**TFIIE-alpha 1 (At1g03280) in Arabidopsis thaliana**

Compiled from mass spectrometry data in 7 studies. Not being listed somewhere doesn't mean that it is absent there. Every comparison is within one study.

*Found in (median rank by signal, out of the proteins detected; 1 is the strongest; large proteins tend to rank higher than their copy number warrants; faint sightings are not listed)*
• seedling | #4100 of 6300 (2 studies, 3600 to 4600)
• whole plant | #5700 of 10000 (1 study)

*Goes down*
• Arabidopsis thaliana Col-0 plants; nitrogen starvation vs control with nitrogen: 3.9-fold (n=4)
• Arabidopsis thaliana plants; nitrogen starvation vs control with nitrogen, in atg5 knockout: 6.9-fold (n=4)

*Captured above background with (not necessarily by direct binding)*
• streptavidin pull-downs from biotin-treated 7-day-old Arabidopsis thaliana seedlings; GBPL3-TurboID-3HA pull-down vs wild-type control pull-down: 9-fold (n=2)
• streptavidin pull-downs from 10-day-old Arabidopsis thaliana seedlings; ACINUS-TurboID vs TurboID-YFP control: 5.1-fold (n=3)
• streptavidin pull-downs from 10-day-old Arabidopsis thaliana seedlings; ACINUSΔRSB-TurboID vs TurboID-YFP control: 3.9-fold (n=3)
• streptavidin pull-downs from biotin-treated Arabidopsis thaliana seedlings expressing TurboID fusions; ACINUS ΔRSB-TurboID pull-down vs YFP-TurboID control: 3.2-fold (n=3)
• streptavidin pull-downs from biotin-treated Arabidopsis thaliana seedlings expressing TurboID fusions; RSB-TurboID pull-down vs YFP-TurboID control: 2.1-fold (n=3)